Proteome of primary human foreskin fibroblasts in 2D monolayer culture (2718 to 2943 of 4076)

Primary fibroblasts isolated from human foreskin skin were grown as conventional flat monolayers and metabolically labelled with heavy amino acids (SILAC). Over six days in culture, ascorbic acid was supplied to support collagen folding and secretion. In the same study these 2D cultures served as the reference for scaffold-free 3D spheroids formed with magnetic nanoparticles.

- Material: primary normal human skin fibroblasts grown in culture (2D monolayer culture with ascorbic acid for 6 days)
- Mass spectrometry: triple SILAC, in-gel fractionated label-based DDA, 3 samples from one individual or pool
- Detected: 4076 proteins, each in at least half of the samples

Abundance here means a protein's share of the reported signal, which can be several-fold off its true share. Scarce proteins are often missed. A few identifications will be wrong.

OSBPL11 (Oxysterol-binding protein-related protein 11): 10 ppm; UBXN6 (UBX domain-containing protein 6): 10 ppm, detected in 2 of 3; NOMO1 (BOS complex subunit NOMO1): 10 ppm; PPWD1 (Peptidylprolyl isomerase domain and WD repeat-containing protein 1): 10 ppm; PRNP (Major prion protein): 10 ppm, detected in 2 of 3; DST (Dystonin): 10 ppm; GET4 (Golgi to ER traffic protein 4 homolog): 10 ppm; CHMP2A (Charged multivesicular body protein 2a): 10 ppm; SMARCAL1 (SWI/SNF-related matrix-associated actin-dependent regulator of chromatin subfamily A-like protein 1): 10 ppm; TANC1 (Protein TANC1): 10 ppm; AKT2 (RAC-beta serine/threonine-protein kinase): 10 ppm; TACC3 (Transforming acidic coiled-coil-containing protein 3): 10 ppm; TRMT6 (tRNA (adenine(58)-N(1))-methyltransferase non-catalytic subunit TRM6): 10 ppm; RHOT2 (Mitochondrial Rho GTPase 2): 10 ppm; SERINC1 (Serine incorporator 1): 10 ppm; MGAT1 (Alpha-1,3-mannosyl-glycoprotein 2-beta-N-acetylglucosaminyltransferase): 10 ppm; NCK1 (SH2/SH3 adapter protein NCK1): 10 ppm; TSC22D2 (TSC22 domain family protein 2): 10 ppm; ATF7IP (Activating transcription factor 7-interacting protein 1): 10 ppm; SLC4A1AP (Kanadaptin): 10 ppm; ATG2B (Autophagy-related protein 2 homolog B): 10 ppm; PRKCD (Protein kinase C delta type): 10 ppm; METTL13 (eEF1A lysine and N-terminal methyltransferase): 10 ppm; ARHGAP5 (Rho GTPase-activating protein 5): 10 ppm; VIRMA (Protein virilizer homolog): 10 ppm; GLT8D1 (Glycosyltransferase 8 domain-containing protein 1): 10 ppm; DUS3L (tRNA-dihydrouridine(47) synthase [NAD(P)(+)]-like): 10 ppm.
AXL (Tyrosine-protein kinase receptor UFO): 10 ppm; MARK3 (MAP/microtubule affinity-regulating kinase 3): 10 ppm, detected in 2 of 3; PRKCI (Protein kinase C iota type): 10 ppm; IFIH1 (Interferon-induced helicase C domain-containing protein 1): 10 ppm; CEP162 (Centrosomal protein of 162 kDa): 10 ppm, detected in 2 of 3; TRAPPC12 (Trafficking protein particle complex subunit 12): 10 ppm; DTD1 (D-aminoacyl-tRNA deacylase 1): 9.9 ppm; AOX1 (Aldehyde oxidase): 9.9 ppm; UTP20 (Small subunit processome component 20 homolog): 9.9 ppm; SRCAP (Helicase SRCAP): 9.9 ppm; RRM2 (Ribonucleoside-diphosphate reductase subunit M2): 9.9 ppm; CPSF2 (Cleavage and polyadenylation specificity factor subunit 2): 9.9 ppm; SBNO1 (Protein strawberry notch homolog 1): 9.8 ppm; XPO4 (Exportin-4): 9.8 ppm; CNOT10 (CCR4-NOT transcription complex subunit 10): 9.8 ppm; ASNS (Asparagine synthetase [glutamine-hydrolyzing]): 9.8 ppm; NDRG3 (Protein NDRG3): 9.8 ppm; MAK16 (Protein MAK16 homolog): 9.8 ppm; AKAP8 (A-kinase anchor protein 8): 9.8 ppm; ALAD (Delta-aminolevulinic acid dehydratase): 9.7 ppm, detected in 2 of 3; PTK2B (Protein-tyrosine kinase 2-beta): 9.7 ppm; TBC1D17 (TBC1 domain family member 17): 9.7 ppm; FBLN5 (Fibulin-5): 9.7 ppm; CEBPD (CCAAT/enhancer-binding protein delta): 9.7 ppm; FAM120B (Constitutive coactivator of peroxisome proliferator-activated receptor gamma): 9.7 ppm; PCCA (Propionyl-CoA carboxylase alpha chain, mitochondrial): 9.7 ppm; COL5A3 (Collagen alpha-3(V) chain): 9.7 ppm.
SIPA1 (Signal-induced proliferation-associated protein 1): 9.7 ppm; FNBP4 (Formin-binding protein 4): 9.6 ppm; FABP5 (Fatty acid-binding protein 5): 9.6 ppm, detected in 2 of 3; MSH3 (DNA mismatch repair protein Msh3): 9.6 ppm; DARS2 (Aspartate--tRNA ligase, mitochondrial): 9.6 ppm; HEATR6 (HEAT repeat-containing protein 6): 9.6 ppm; CRAT (Carnitine O-acetyltransferase): 9.6 ppm; COG2 (Conserved oligomeric Golgi complex subunit 2): 9.6 ppm; DPM1 (Dolichol-phosphate mannosyltransferase subunit 1): 9.6 ppm; PPP1R21 (Protein phosphatase 1 regulatory subunit 21): 9.5 ppm; DICER1 (Endoribonuclease Dicer): 9.5 ppm; CTPS2 (CTP synthase 2): 9.5 ppm; HIP1R (Huntingtin-interacting protein 1-related protein): 9.5 ppm; ATL2 (Atlastin-2): 9.5 ppm, detected in 2 of 3; HIF1AN (Hypoxia-inducible factor 1-alpha inhibitor): 9.5 ppm; PRPSAP1 (Phosphoribosyl pyrophosphate synthase-associated protein 1): 9.4 ppm, detected in 2 of 3; LACTB (Serine beta-lactamase-like protein LACTB, mitochondrial): 9.4 ppm; VPS35L (VPS35 endosomal protein-sorting factor-like): 9.4 ppm; CLIC3 (Chloride intracellular channel protein 3): 9.4 ppm, detected in 2 of 3; CHTF18 (Chromosome transmission fidelity protein 18 homolog): 9.4 ppm; TAOK2 (Serine/threonine-protein kinase TAO2): 9.3 ppm, detected in 2 of 3; PRRC2B (Protein PRRC2B): 9.3 ppm; FAM120C (Constitutive coactivator of PPAR-gamma-like protein 2): 9.3 ppm; NACC1 (Nucleus accumbens-associated protein 1): 9.3 ppm; TSC2 (Tuberin): 9.3 ppm; PODXL (Podocalyxin): 9.3 ppm; PIP5K1C (Phosphatidylinositol 4-phosphate 5-kinase type-1 gamma): 9.3 ppm.
TMED7 (Transmembrane emp24 domain-containing protein 7): 9.3 ppm, detected in 2 of 3; NBR1 (Next to BRCA1 gene 1 protein): 9.3 ppm; TUBG1/TUBG2 (Tubulin gamma-1 chain): 9.3 ppm; TRRAP (Transformation/transcription domain-associated protein): 9.3 ppm; NAA35 (N-alpha-acetyltransferase 35, NatC auxiliary subunit): 9.3 ppm; HIVEP1 (Zinc finger protein 40): 9.3 ppm; KIF4A (Chromosome-associated kinesin KIF4A): 9.2 ppm; RBM33 (RNA-binding protein 33): 9.2 ppm; GMDS (GDP-mannose 4,6 dehydratase): 9.2 ppm, detected in 2 of 3; CDK6 (Cyclin-dependent kinase 6): 9.2 ppm, detected in 2 of 3; ATE1 (Arginyl-tRNA--protein transferase 1): 9.2 ppm; FRMD8 (FERM domain-containing protein 8): 9.2 ppm; POLR1G (DNA-directed RNA polymerase I subunit RPA34): 9.2 ppm; RPS6KA4 (Ribosomal protein S6 kinase alpha-4): 9.2 ppm; FMR1 (Fragile X messenger ribonucleoprotein 1): 9.2 ppm; MCU (Calcium uniporter protein, mitochondrial): 9.2 ppm, detected in 2 of 3; METTL3 (N(6)-adenosine-methyltransferase catalytic subunit METTL3): 9.2 ppm; ERLEC1 (Endoplasmic reticulum lectin 1): 9.2 ppm; BDH2 (Dehydrogenase/reductase SDR family member 6): 9.2 ppm; HMGN1 (Non-histone chromosomal protein HMG-14): 9.2 ppm, detected in 2 of 3; CARS2 (Probable cysteine--tRNA ligase, mitochondrial): 9.2 ppm, detected in 2 of 3; PLBD2 (Putative phospholipase B-like 2): 9.1 ppm; NGDN (Neuroguidin): 9.1 ppm; NCAPG2 (Condensin-2 complex subunit G2): 9.1 ppm, detected in 2 of 3; RPUSD2 (Pseudouridylate synthase RPUSD2): 9.1 ppm; HS1BP3 (HCLS1-binding protein 3): 9.1 ppm; RPAP1 (RNA polymerase II-associated protein 1): 9.1 ppm.
ABL1 (Tyrosine-protein kinase ABL1): 9.1 ppm; HEBP1 (Heme-binding protein 1): 9.1 ppm, detected in 2 of 3; EIPR1 (EARP and GARP complex-interacting protein 1): 9.1 ppm; TCEAL4 (Transcription elongation factor A protein-like 4): 9.1 ppm; DERA (Deoxyribose-phosphate aldolase): 9.1 ppm, detected in 2 of 3; LSM14A (Protein LSM14 homolog A): 9 ppm; ECM1 (Extracellular matrix protein 1): 9 ppm; MED12 (Mediator of RNA polymerase II transcription subunit 12): 9 ppm; ZNF512B (Zinc finger protein 512B): 9 ppm; SMURF2 (E3 ubiquitin-protein ligase SMURF2): 9 ppm, detected in 2 of 3; ATXN3 (Ataxin-3): 8.9 ppm; C1orf174 (UPF0688 protein C1orf174): 8.9 ppm; MRPL4 (Large ribosomal subunit protein uL4m): 8.9 ppm, detected in 2 of 3; MRPL44 (Large ribosomal subunit protein mL44): 8.9 ppm, detected in 2 of 3; MAP3K7 (Mitogen-activated protein kinase kinase kinase 7): 8.9 ppm; HCLS1 (Hematopoietic lineage cell-specific protein): 8.9 ppm, detected in 2 of 3; RND3 (Rho-related GTP-binding protein RhoE): 8.9 ppm, detected in 2 of 3; TBC1D8B (TBC1 domain family member 8B): 8.9 ppm; MRPL15 (Large ribosomal subunit protein uL15m): 8.9 ppm; POFUT2 (GDP-fucose protein O-fucosyltransferase 2): 8.8 ppm; ARHGEF5 (Rho guanine nucleotide exchange factor 5): 8.8 ppm; PLA2G4A (Cytosolic phospholipase A2): 8.8 ppm; SMARCAD1 (SWI/SNF-related matrix-associated actin-dependent regulator of chromatin subfamily A containing DEAD/H box 1): 8.8 ppm; TRIM21 (E3 ubiquitin-protein ligase TRIM21): 8.8 ppm; GEMIN4 (Gem-associated protein 4): 8.8 ppm; CYB5R2 (NADH-cytochrome b5 reductase 2): 8.8 ppm, detected in 2 of 3; MYO18A (Unconventional myosin-XVIIIa): 8.7 ppm.
CMPK1 (UMP-CMP kinase): 8.7 ppm, detected in 2 of 3; FCHSD1 (F-BAR and double SH3 domains protein 1): 8.7 ppm; CHMP4A (Charged multivesicular body protein 4a): 8.7 ppm, detected in 2 of 3; ITGA1 (Integrin alpha-1): 8.7 ppm; ATAD1 (Outer mitochondrial transmembrane helix translocase): 8.6 ppm, detected in 2 of 3; UTP4 (U3 small nucleolar RNA-associated protein 4 homolog): 8.6 ppm; PEX19 (Peroxisomal biogenesis factor 19): 8.6 ppm; RTF2 (Replication termination factor 2): 8.6 ppm; RPS25 (Small ribosomal subunit protein eS25): 8.6 ppm, detected in 2 of 3; ZDHHC5 (Palmitoyltransferase ZDHHC5): 8.6 ppm; NOC2L (Nucleolar complex protein 2 homolog): 8.6 ppm; MYD88 (Myeloid differentiation primary response protein MyD88): 8.6 ppm; SCAMP2 (Secretory carrier-associated membrane protein 2): 8.6 ppm; ZPR1 (Zinc finger protein ZPR1): 8.6 ppm; CDCP1 (CUB domain-containing protein 1): 8.6 ppm; MFN2 (Mitofusin-2): 8.6 ppm; PDCL3 (Phosducin-like protein 3): 8.6 ppm; EPM2AIP1 (EPM2A-interacting protein 1): 8.6 ppm; MOB4 (MOB-like protein phocein): 8.5 ppm; PPP4R3A (Serine/threonine-protein phosphatase 4 regulatory subunit 3A): 8.5 ppm; NKRF (NF-kappa-B-repressing factor): 8.5 ppm; MINPP1 (Multiple inositol polyphosphate phosphatase 1): 8.5 ppm; CORO7 (Coronin-7): 8.5 ppm; PGRMC1 (Membrane-associated progesterone receptor component 1): 8.5 ppm, detected in 2 of 3; EOGT (EGF domain-specific O-linked N-acetylglucosamine transferase): 8.5 ppm; KIF3B (Kinesin-like protein KIF3B): 8.5 ppm; RIOK2 (Serine/threonine-protein kinase RIO2): 8.5 ppm.
TTF2 (Transcription termination factor 2): 8.5 ppm; BCL7C (B-cell CLL/lymphoma 7 protein family member C): 8.4 ppm, detected in 2 of 3; FCHO2 (F-BAR domain only protein 2): 8.4 ppm; PKP2 (Plakophilin-2): 8.4 ppm; CASP1 (Caspase-1): 8.4 ppm; RAB6A (Ras-related protein Rab-6A): 8.4 ppm; UMPS (Uridine 5'-monophosphate synthase): 8.4 ppm; PRMT3 (Protein arginine N-methyltransferase 3): 8.3 ppm; SYNPO (Synaptopodin): 8.3 ppm; ATP5PB (ATP synthase peripheral stalk subunit b, mitochondrial): 8.3 ppm, detected in 2 of 3; VPS33A (Vacuolar protein sorting-associated protein 33A): 8.3 ppm; HEATR3 (HEAT repeat-containing protein 3): 8.3 ppm; DDI2 (Protein DDI1 homolog 2): 8.3 ppm; PSMB5 (Proteasome subunit beta type-5): 8.3 ppm, detected in 2 of 3; PKP1 (Plakophilin-1): 8.3 ppm; DHRS7 (Dehydrogenase/reductase SDR family member 7): 8.2 ppm, detected in 2 of 3; RPL36A (Large ribosomal subunit protein eL42): 8.2 ppm, detected in 2 of 3; TAF4 (Transcription initiation factor TFIID subunit 4): 8.2 ppm; ALDH6A1 (Methylmalonate-semialdehyde/malonate-semialdehyde dehydrogenase [acylating], mitochondrial): 8.2 ppm; SRSF4 (Serine/arginine-rich splicing factor 4): 8.2 ppm; MTMR6 (Phosphatidylinositol-3,5-bisphosphate 3-phosphatase MTMR6): 8.2 ppm; CEMIP2 (Cell surface hyaluronidase CEMIP2): 8.2 ppm; ARL6IP1 (ADP-ribosylation factor-like protein 6-interacting protein 1): 8.2 ppm; CHMP3 (Charged multivesicular body protein 3): 8.2 ppm, detected in 2 of 3; SEPHS1 (Selenide, water dikinase 1): 8.2 ppm; PIK3C3 (Phosphatidylinositol 3-kinase catalytic subunit type 3): 8.2 ppm; SURF6 (Surfeit locus protein 6): 8.2 ppm.
BPTF (Nucleosome-remodeling factor subunit BPTF): 8.1 ppm; MST1R (Macrophage-stimulating protein receptor): 8.1 ppm; PARP12 (Protein mono-ADP-ribosyltransferase PARP12): 8.1 ppm; ARHGDIB (Rho GDP-dissociation inhibitor 2): 8.1 ppm, detected in 2 of 3; LYN (Tyrosine-protein kinase Lyn): 8.1 ppm; LUC7L2 (Putative RNA-binding protein Luc7-like 2): 8.1 ppm; NLE1 (Notchless protein homolog 1): 8.1 ppm; PPAT (Amidophosphoribosyltransferase): 8.1 ppm; LMAN2L (VIP36-like protein): 8.1 ppm, detected in 2 of 3; BRCC3 (Lys-63-specific deubiquitinase BRCC36): 8 ppm, detected in 2 of 3; CBS (Cystathionine beta-synthase): 8 ppm; ARSB (Arylsulfatase B): 8 ppm; LARP4 (La-related protein 4): 8 ppm; DCLK1 (Serine/threonine-protein kinase DCLK1): 8 ppm, detected in 2 of 3; ZNF148 (Zinc finger protein 148): 8 ppm; CHD8 (Chromodomain-helicase-DNA-binding protein 8): 8 ppm; TAX1BP3 (Tax1-binding protein 3): 8 ppm, detected in 2 of 3; CRYAB (Alpha-crystallin B chain): 8 ppm, detected in 2 of 3; COG4 (Conserved oligomeric Golgi complex subunit 4): 8 ppm; LTN1 (E3 ubiquitin-protein ligase listerin): 8 ppm; HMGB3 (High mobility group protein B3): 7.9 ppm, detected in 2 of 3; DVL2 (Segment polarity protein dishevelled homolog DVL-2): 7.9 ppm; HACD2 (Very-long-chain (3R)-3-hydroxyacyl-CoA dehydratase 2): 7.9 ppm; YME1L1 (ATP-dependent zinc metalloprotease YME1L1): 7.9 ppm, detected in 2 of 3; SYF2 (Pre-mRNA-splicing factor SYF2): 7.9 ppm; CORO1A (Coronin-1A): 7.9 ppm; WASHC3 (WASH complex subunit 3): 7.9 ppm, detected in 2 of 3.
ACADS (Short-chain specific acyl-CoA dehydrogenase, mitochondrial): 7.9 ppm, detected in 2 of 3; RRAGA/RRAGB (Ras-related GTP-binding protein A): 7.9 ppm, detected in 2 of 3; PTPRA (Receptor-type tyrosine-protein phosphatase alpha): 7.9 ppm; ERF (ETS domain-containing transcription factor ERF): 7.9 ppm; PRCC (Proline-rich protein PRCC): 7.8 ppm; GNAI1 (Guanine nucleotide-binding protein G(i) subunit alpha-1): 7.8 ppm; PCIF1 (mRNA (2'-O-methyladenosine-N(6)-)-methyltransferase): 7.8 ppm; RAB13 (Ras-related protein Rab-13): 7.8 ppm, detected in 2 of 3; PCID2 (PCI domain-containing protein 2): 7.8 ppm; PPP1R8 (Nuclear inhibitor of protein phosphatase 1): 7.8 ppm.